== Mus musculus RNA-binding motif, single-stranded-interacting protein 1 (Rbms1) ==

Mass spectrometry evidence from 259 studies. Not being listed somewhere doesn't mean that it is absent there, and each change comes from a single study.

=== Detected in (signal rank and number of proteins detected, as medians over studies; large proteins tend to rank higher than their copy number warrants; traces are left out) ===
* hepatoma cells | rank 880 of 8600 (1 study)
* liver sinusoidal endothelial cells | rank 1100 of 6500 (1 study)
* ovary | rank 1300 of 7900 (1 study)
* Renca cells | rank 490 of 920 (1 study)
* glomerulus | rank 1400 of 7400 (2 studies, 960 to 1900)
* muscle stem cells | rank 1300 of 5900 (2 studies, 970 to 1600)
* calvarial osteoblasts | rank 1200 of 4800 (1 study)
* gonadal adipose tissue | rank 1500 of 6400 (1 study)
* Neuro-2a cells | rank 1700 of 6900 (3 studies, 1500 to 1900)
* mammary tumor cells | rank 1100 of 2700 (1 study)
* gonadal white adipocytes | rank 1800 of 7600 (1 study)
* fibroblasts | rank 1700 of 6400 (2 studies, 1600 to 1800)
* pancreatic cancer cells | rank 1800 of 7100 (1 study)
* NIH-3T3 cells | rank 1600 of 5700 (5 studies, 770 to 2600)
* embryonic fibroblasts | rank 1800 of 6500 (17 studies, middle half 1400 to 2100)
* Hoxb8-derived macrophages | rank 1600 of 5100 (2 studies, 1400 to 1800)
* MEF cells | rank 1600 of 5100 (1 study)
* lung adenocarcinoma cells | rank 1700 of 5500 (1 study)
* visceral adipose tissue | rank 1800 of 6300 (2 studies, 1600 to 2000)
* LLC cells | rank 1700 of 5500 (1 study)
* large intestine | rank 2000 of 7300 (1 study)
* mIMCD-3 cells | rank 1700 of 5100 (2 studies, 1200 to 2200)
* subcutaneous adipose tissue | rank 1900 of 6200 (2 studies, 1600 to 2200)
* macrophages | rank 1800 of 5500 (2 studies, 1700 to 1800)
* Pfa1 cells | rank 1600 of 4100 (1 study)
* ML-1 cells | rank 2100 of 7000 (1 study)
* subcutaneous white adipose tissue | rank 2000 of 6100 (3 studies, 1500 to 2600)
* pancreatic cancer organoids | rank 1900 of 5100 (1 study)
* B16 cells | rank 2000 of 5600 (1 study)
* bone marrow-derived macrophages | rank 2000 of 5600 (10 studies, middle half 1700 to 2200)
* pericytes | rank 2000 of 5000 (1 study)
* small cell lung cancer cells | rank 2100 of 5700 (1 study)
* IMG microglial cells | rank 2500 of 7700 (2 studies, 2400 to 2500)
* lung | rank 2200 of 6500 (12 studies, middle half 1400 to 2900)
* kidney medullary cells | rank 1800 of 4200 (1 study)
* pancreatic epithelial cells | rank 2100 of 5400 (1 study)
* T cells | rank 2400 of 7400 (1 study)
* Hepa 1-6 cells | rank 2300 of 6100 (2 studies, 1800 to 2700)
* liver endothelial cells | rank 1900 of 4100 (1 study)
* tenocytes | rank 2300 of 6200 (1 study)
* renal proximal tubule cells | rank 1400 of 2000 (1 study)
* immortalized bone marrow-derived macrophages | rank 1900 of 3900 (4 studies, 1100 to 3700)
* cytotoxic T cells | rank 2500 of 6700 (4 studies, 2200 to 2700)
* skin fibroblasts | rank 2300 of 5400 (1 study)
* γδT17 cells | rank 2400 of 6100 (1 study)
* spleen | rank 2800 of 8100 (7 studies, 970 to 5500)
* J774A.1 cells | rank 2400 of 5900 (1 study)
* adipose tissue | rank 2500 of 6500 (1 study)
* brown adipose tissue | rank 2500 of 6000 (5 studies, 2200 to 2500)
* lung fibroblasts | rank 2700 of 7100 (1 study)
* heart | rank 2100 of 4400 (6 studies, 1200 to 3100)
* bone marrow | rank 2800 of 7600 (2 studies, 1300 to 4300)
* bone marrow-derived dendritic cells (Mus musculus with Murine coronavirus) | rank 1600 of 2600 (1 study)
* stomach | rank 2900 of 7700 (3 studies, 1500 to 3600)
* peritoneal macrophages | rank 2700 of 6800 (1 study)
* BMA3.1A7 cells | rank 2500 of 5500 (1 study)
* podocytes | rank 2900 of 7400 (1 study)
* bone marrow-derived dendritic cells | rank 1700 of 2600 (1 study)
* 3T3-L1 adipocytes | rank 1900 of 3000 (1 study)
* bEnd.3 cells | rank 2500 of 5300 (2 studies, 2500 to 2600)
* natural killer cells | rank 2300 of 4600 (2 studies, 1900 to 2800)
* somites | rank 3000 of 7500 (1 study)
* astrocytes | rank 2900 of 6800 (2 studies, 1600 to 4200)
* brain endothelial cells | rank 3000 of 7200 (1 study)
* RAW264.7 cells | rank 2600 of 5300 (3 studies, 1500 to 3000)
* cultured microglia | rank 3000 of 7000 (1 study)
* MH22a cells | rank 2800 of 6300 (1 study)
* Hoxb8-derived neutrophils | rank 2300 of 3900 (1 study)
* hepatocytes | rank 3000 of 6600 (3 studies, 1900 to 3600)
* B16-F10 cells | rank 3100 of 7400 (1 study)
* CD8+ T cells | rank 3000 of 6700 (9 studies, middle half 2400 to 3200)
* paw skin | rank 3100 of 6900 (2 studies, 3000 to 3100)
* cardiac outflow tract | rank 3000 of 6200 (1 study)
* pluripotent stem cells | rank 3200 of 7000 (1 study)
* head | rank 2900 of 5800 (1 study)
* anterior presomitic mesoderm | rank 3300 of 7500 (1 study)
* testis | rank 3800 of 9500 (2 studies, 3000 to 4500)
* liver | rank 3000 of 5800 (41 studies, middle half 2400 to 3600)
* synovial fluid cells | rank 2200 of 3100 (1 study)
* peritoneal exudate cells | rank 2700 of 4700 (1 study)
* bone marrow neutrophils | rank 2400 of 3700 (2 studies, 2100 to 2700)
* cerebellum | rank 3100 of 6300 (2 studies, 2200 to 4100)
* skeletal muscle | rank 3400 of 7500 (2 studies, 2400 to 4400)
* BV-2 cells | rank 3100 of 6200 (3 studies, 3000 to 3900)
* microglia | rank 3200 of 6400 (2 studies, 1700 to 4600)
* embryo | rank 3000 of 5700 (1 study)
* peritoneal mast cells | rank 2800 of 4700 (1 study)
* lung tumor | rank 3000 of 5500 (1 study)
* kidney | rank 3400 of 7000 (8 studies, middle half 2700 to 4000)
* preosteoclasts | rank 3100 of 5600 (1 study)
* CD4+ T cells | rank 3400 of 6600 (6 studies, 2500 to 4600)
* C2C12 cells | rank 3200 of 6100 (2 studies, 1800 to 4700)
* posterior presomitic mesoderm | rank 3600 of 7400 (1 study)
* GT1-7 cells | rank 2700 of 4200 (1 study)
* colon | rank 4100 of 9400 (2 studies, 4100 to 4200)
* intestine | rank 3800 of 7800 (2 studies, 2500 to 5100)
* glomerular endothelial cells | rank 2700 of 4000 (1 study)
* primary myoblasts | rank 3400 of 6000 (1 study)
* pancreas | rank 3800 of 7400 (2 studies, 3300 to 4300)
* NSC-34 cells | rank 3500 of 6300 (1 study)
* CLU177 cells | rank 2900 of 4100 (1 study)
* blood myeloid cells | rank 3500 of 6000 (1 study)
* retinal progenitor cells | rank 3100 of 4700 (1 study)
* jejunum | rank 4000 of 7600 (2 studies, 3000 to 5000)
* intestinal epithelial cells | rank 4000 of 7300 (1 study)
* embryonic stem cells | rank 3700 of 6200 (10 studies, middle half 3100 to 4200)
* hematopoietic progenitor cells | rank 3800 of 6600 (1 study)
* LM3 cells | rank 3500 of 5800 (1 study)
* Hoxb8 progenitor cells | rank 3200 of 4800 (1 study)
* Ba/F3 cells | rank 3300 of 4900 (1 study)
* lymph node T cells | rank 3900 of 7000 (1 study)
* cortical astrocytes | rank 4000 of 6500 (1 study)
* sciatic nerve | rank 4100 of 6800 (2 studies, 4000 to 4200)
* spinal cord macrophages | rank 4800 of 8400 (1 study)
* brain | rank 4600 of 7700 (4 studies, 4500 to 6300)
* blood progenitor cells | rank 4800 of 8300 (1 study)
* colon epithelial cells | rank 4400 of 6800 (3 studies, 1700 to 4700)
* splenic red pulp macrophages | rank 4300 of 6400 (1 study)
* B cells | rank 4500 of 7200 (2 studies, 4200 to 4800)
* MutuDC cells | rank 4300 of 6400 (1 study)
* bone marrow inflammatory monocytes | rank 4500 of 6700 (1 study)
* embryo head | rank 4900 of 7400 (1 study)
* forebrain | rank 5000 of 7600 (1 study)
* thalamus | rank 5600 of 8800 (1 study)

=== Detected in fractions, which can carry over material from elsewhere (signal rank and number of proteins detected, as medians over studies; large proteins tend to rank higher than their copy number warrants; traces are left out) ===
* RAW264.7 cells, phagosomes | rank 120 of 2800 (1 study)
* bone marrow-derived dendritic cells, phagosomes | rank 310 of 2300 (1 study)
* iKras PDAC cells, RNA-bound proteins (OOPS interface) | rank 450 of 2200 (1 study)
* lung, nuclear extract | rank 1900 of 7400 (1 study)
* brain microvessels, microvascular fragments | rank 2400 of 9100 (1 study)

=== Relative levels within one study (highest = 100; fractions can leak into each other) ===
* cultured microglia 100, BV-2 cells 87, microglia 19
* lung 100, liver 78, spleen 72, subcutaneous white adipose tissue 53, down to brain 13

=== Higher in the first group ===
* LPS + IL-4 stimulation vs naive — primary B cells from mouse lymph nodes, activated in culture — 2.1× (n=3)
* LPS and IL-4 (24 h) vs naive — CD19+ B cells sorted from lymph nodes of adult C57BL/6 mice — 1.6× (n=3)
* anti-CD40 + IL-4 (40 h) vs naive — B cells purified from lymph nodes of adult C57BL/6 mice — 2.7× (n=3)
* anti-IgM (40 h) vs naive — B cells purified from lymph nodes of adult C57BL/6 mice — 1.6× (n=3)
* anti-IgM + anti-CD40 (40 h) vs naive — B cells purified from lymph nodes of adult C57BL/6 mice — 1.6× (n=3)
* anti-IgM + anti-CD40 + IL-4 (40 h) vs naive — B cells purified from lymph nodes of adult C57BL/6 mice — 1.8× (n=3)
* anti-IgM + IL-4 (40 h) vs naive — B cells purified from lymph nodes of adult C57BL/6 mice — 2.4× (n=3)
* LPS (48 h) vs untreated, wild type — bone marrow-derived macrophages from mice — 3.1× (n=3)
* DSS colitis day 10 vs healthy — decellularized extracellular matrix of colon from mice — 2.1× (n=5)
* ZNG1 mutant vs wild type, both with Beng50 — cultured mouse cells with mutant ZNG1 vs cultured mouse cells with wild-type ZNG1 — 1.6× (n=4)
* 120 h vs 0 h — mouse embryonic stem cell-derived gastruloids — 1.5× (n=3)
* day 4 neutrophils vs day 0 progenitors, control cells — neutrophils differentiated from mouse Hoxb8 cells for 4 days vs mouse Hoxb8 cell-derived progenitors, before differentiation — 2× (n=3)
* AML1-ETO-driven vs MLL-AF9-driven leukemia — leukemia stem cell-enriched GFP+Kit+ bone marrow cells from mice transplanted with LSK cells transduced with an oncogene — 2× (n=4)
* IgE and IL-33 vs untreated — cultured primary mouse mast cells — 2× (n=4)
* IL-4 and IL-33 vs untreated — cultured primary mouse mast cells — 1.9× (n=4)
* IgE, IL-4 and IL-33 vs untreated — cultured primary mouse mast cells — 1.5× (n=4)
* low arginine vs normal arginine medium, both with GCN2iB — mouse MBEC4 brain microvascular endothelial cells — 1.7× (n=3)
* valinomycin vs vehicle — mouse NIH-3T3 fibroblasts — 1.7× (n=3)
* cerulein-induced acute pancreatitis vs sham — pancreas of mice — 1.5× (n=6)
* IFN-γ and LPS (24 h) vs untreated — mouse RAW264.7 macrophage cell line — 2.1× (n=3, technical repeats)
* Pkp2 conditional knockout vs control — right ventricle of mice — 1.4× (n=5)
* imiquimod with vehicle gel vs vehicle gel only — back skin of adult mice — 1.5× (n=6)
* high-fat diet vs control diet — visceral white adipose tissue of adult male C57BL/6 mice — quantified only in HFD (n=6)
* high-fat diet in low responders vs control diet — visceral white adipose tissue of adult male C57BL/6 mice — quantified only in HFD low responders (n=6)

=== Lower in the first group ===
* 4 weeks vs 1 week of age — brain of C57BL/6J mice — 1.6× (n=9)
* CD3/CD28 stimulation for 48 h vs not stimulated, Foxk1 knockout — CD8+ T cells from wild-type mice — 1.6× (n=4)
* XO vs XX wild type — female 1.8 XX mouse embryonic stem cells — 1.6× (n=6)
* 48 h vs 0 h — mouse embryonic stem cell-derived gastruloids — 2.7× (n=3)
* LPS (24 h) vs untreated, in MARCKS knockout cells — immortalized mouse macrophages with CRISPR MARCKS knockout — 1.7× (n=3)
* 4 weeks vs 1 week of age — kidney of C57BL/6J mice — 1.7× (n=10)
* 4 weeks vs 1 week of age — liver of C57BL/6J mice — 2.1× (n=10)
* osmotic stress (sucrose 450 mosm/L, 24 h) vs control medium, both mock transfected — mouse embryonic fibroblast (MEF) cells — 1.5× (n=5)
* osmotic stress (sucrose 450 mosm/L, 24 h) vs control medium, both Bpgm knockdown — mouse embryonic fibroblast (MEF) cells — 1.6× (n=5)
* 24 h 2D culture of primary hepatocytes vs whole liver — primary hepatocytes isolated from liver of adult male C57BL/6NTac mice and 2D-cultured vs liver of adult male C57BL/6NTac mice — 1.9× (n=8)

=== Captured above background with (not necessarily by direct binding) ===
* UV cross-linked vs non-cross-linked, wild type — RNA-bound peptides from brain cells of 12-week-old wild-type and R6/2 Huntington's disease model mice — quantified only in WT UV (n=5)
* UV cross-linked vs non-cross-linked, R6/2 model — RNA-bound peptides from brain cells of 12-week-old wild-type and R6/2 Huntington's disease model mice — quantified only in HD UV (n=5)
* FUS pull-down vs control pull-down — affinity pull-downs from cultured mouse cells — 3× (n=4)
* anti-GR pull-down vs IgG pull-down, in wild-type cells — anti-GR ChIP pull-downs from mouse embryonic fibroblasts — 3.1× (n=3)
* Klf2 pull-down vs control pull-down — nuclear extracts of mouse embryonic stem cells incubated with beads — quantified only in Klf2 pull-down (n=2, technical repeats)
* wild-type SFPQ pull-down vs empty vector — co-immunoprecipitations from mouse N2A cells expressing HA-tagged human SFPQ variants or empty vector — 3× (n=4)
* altSFPQ pull-down vs empty vector — co-immunoprecipitations from mouse N2A cells expressing HA-tagged human SFPQ variants or empty vector — 3.1× (n=4)
* NLS-truncated SFPQ pull-down vs empty vector — co-immunoprecipitations from mouse N2A cells expressing HA-tagged human SFPQ variants or empty vector — 2.7× (n=4)
* wild-type SFPQ pull-down vs empty vector, both under oxidative stress — co-immunoprecipitations from mouse N2A cells expressing HA-tagged human SFPQ variants or empty vector — 2.4× (n=4); this study has 2 more such comparisons
* 5' triphosphate ssRNA vs 5' hydroxyl ssRNA — nucleic acid affinity pull-downs from lysates of mouse RAW 264.7 macrophages — 2.7× (n=4)
* 5' triphosphate dsRNA vs 5' hydroxyl dsRNA — nucleic acid affinity pull-downs from lysates of mouse RAW 264.7 macrophages — 10× (n=4)
* 5' cap0 dsRNA vs 5' hydroxyl dsRNA — nucleic acid affinity pull-downs from lysates of mouse RAW 264.7 macrophages — 29× (n=4)

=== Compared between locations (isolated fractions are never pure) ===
* dorsal spinal cord vs dorsal root ganglia — Mus musculus — quantified only in DRG (n=6)
* kidney vs brain — Mus musculus — 1.5× higher (n=2)
* kidney vs liver, ZT4 — Mus musculus nuclear extract — 1.7× lower (n=3)
* liver vs brain — Mus musculus — 1.7× higher (n=2)
* lung vs liver, ZT7 — Mus musculus nuclear extract — 1.6× higher (n=3)
* lung vs liver, ZT10 — Mus musculus nuclear extract — 2.3× higher (n=3)

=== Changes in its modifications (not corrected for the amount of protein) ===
* S112 phosphorylation (Q91W59): HBSS starvation (1 h) vs fed DMEM, in ULK1-re-expressing cells — ULK1/ULK2 double knockout mouse embryonic fibroblasts — 2.1× higher (n=5)
* S38 phosphorylation (Q91W59): long-acting glucagon analogue vs vehicle, chow diet — liver of mice — 1.6× higher (n=4)
* S38 phosphorylation (Q91W59): full-length Fgfr2 overexpression vs GFP — mouse NMuMG mammary epithelial cells stably expressing the indicated construct — 1.6× higher (n=4)
* S38 phosphorylation (Q91W59): Fgfr2 lacking exon 18 overexpression vs GFP — mouse NMuMG mammary epithelial cells stably expressing the indicated construct — 2.4× higher (n=4)
* S38 phosphorylation (Q91W59): Fgfr2 lacking exon 18 fused to Bicc1 vs full-length Fgfr2 fused to Bicc1 — mouse NMuMG mammary epithelial cells stably expressing the indicated construct — 1.6× higher (n=3)